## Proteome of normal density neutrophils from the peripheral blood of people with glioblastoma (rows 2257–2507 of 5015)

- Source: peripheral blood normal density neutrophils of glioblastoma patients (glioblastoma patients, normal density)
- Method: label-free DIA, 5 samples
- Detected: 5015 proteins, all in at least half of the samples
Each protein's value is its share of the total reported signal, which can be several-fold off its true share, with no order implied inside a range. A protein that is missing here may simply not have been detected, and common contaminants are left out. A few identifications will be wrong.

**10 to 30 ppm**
- ABHD10
- ACAD8
- ACP3
- ACSL5
- ACSS1
- ADAP1
- AGO2
- AGO4
- ALG5
- ANXA2
- AP3S1
- AQR
- ARHGAP26
- ARRB1
- ARSB
- ASH2L
- BDH1
- BPGM
- BTF3L4
- C11orf68
- CALU
- CANT1
- CAPN2
- CARD8
- CBX5
- CD82
- CDK5
- CFD
- CHMP6
- CIB1
- CLASP2
- CLCN7
- COX5B
- CPSF3
- CREBBP
- CREG1
- CRIP1
- CRYZ
- CRYZL1
- CSNK2A2
- CSNK2B
- CSTF1
- CTR9
- DAD1
- DDAH2
- DDX60
- DLGAP4
- DNAJC7
- DNASE1L1
- DRAP1
- DRG2
- DYRK1A
- ECH1
- EHBP1L1
- EHHADH
- EIF2B1
- EIF3K
- EIF4A2
- EIPR1
- ELP1
- EMB
- EMC1
- EMC2
- ERAP2
- FAF1
- FBXO22
- FCSK
- G3BP1
- GABPA
- GALT
- GCC2
- GGA1
- GHDC
- GLIPR1
- GSK3A
- GTF2I
- H1-2
- HDAC6
- HIDE1
- HNRNPDL
- HSPA2
- HTATSF1
- IAH1
- IDUA
- IGHA1
- IGLC2/IGLC3
- IL18R1
- IL1R2
- IL1RN
- IMPA2
- IQSEC1
- ISOC1
- ITGA5
- ITGA6
- ITGB1
- ITPK1
- JPT1
- KIF2A
- KPNA3
- KPNA4
- KPNA6
- LILRA5
- LRRC57
- LRRK1
- LSM7
- LXN
- MAP3K2
- MAPK9
- MBOAT2
- MCM2
- MCM3
- MCM6
- MCMBP
- METAP1
- MICU1
- MPP7
- MSH3
- MTARC1
- MTMR1
- MTMR6
- N4BP1
- NAA16
- NADK2
- NAXE
- NDOR1
- NDRG1
- NDUFA13
- NDUFA4
- NDUFB10
- NDUFS2
- NDUFV3
- NECAP1
- NEDD9
- NHLRC3
- NHP2
- NIF3L1
- NIPSNAP2
- NPEPL1
- NRBP1
- NRF1
- NT5DC1
- NUP88
- OSBPL11
- OSBPL2
- OXR1
- P2RX1
- PAAF1
- PAPOLA
- PCBD1
- PCYOX1L
- PEX11B
- PFDN1
- PFDN6
- PGRMC1
- PIN1
- PIN4
- PIP4K2B
- PLCD1
- PLEKHF2
- POFUT1
- POLR2C
- PPIL1
- PPP4R1
- PRDX4
- PRKD2
- PRMT1
- PRPF31
- PRPF38B
- PSME4
- PTDSS1
- RAB37
- RAB4B
- RAF1
- RALBP1
- RAVER1
- RBBP9
- RBP7
- REPS2
- RFC5
- RHOT1
- RMC1
- RNF149
- RPL19
- RPL28
- RPL32
- RPS15
- RPS24
- RPS26
- SAE1
- SAFB2
- SAMD9L
- SAMSN1
- SDF2L1
- SEC24B
- SEC62
- SHMT2
- SHOC2
- SLC25A40
- SLC30A7
- SLC39A11
- SLMAP
- SLPI
- SNAP23
- SP100
- SPAG1
- SPCS1
- SPTLC1
- SPTLC2
- SRA1
- SRPK1
- SRPRA
- SRSF10
- SRSF4
- STAG1
- STX4
- TAPBPL
- TBCK
- TBL1XR1
- TERF2IP
- TGFBRAP1
- THOC2
- TMED8
- TNIP1
- TP53I11
- TRAF2
- TRAPPC1
- TRAPPC6B
- TRIM22
- TRPM2
- TUBA1C
- TUT7
- TWF1
- TXNDC12
- TXNRD2
- UBE2O
- UBE2V2
- UBE2Z
- UBR1
- UBTF
- UMPS
- UQCRQ
- VPS37B
- VPS51
- VPS53
- VPS8
- WASH3P/WASH2P
- WDR26
- WDR82
- XAB2
- XRN1
- ZNF207